Title: GDF10, Bone morphogenetic protein 3, Equus caballus

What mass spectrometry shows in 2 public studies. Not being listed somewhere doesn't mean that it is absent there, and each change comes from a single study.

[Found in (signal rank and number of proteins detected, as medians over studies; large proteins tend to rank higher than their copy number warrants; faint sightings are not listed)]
superficial digital flexor tendon | no. 1700 of 4600 (1 study)
articular cartilage | no. 1800 of 3000 (1 study)
deep digital flexor tendon | no. 2400 of 3900 (1 study)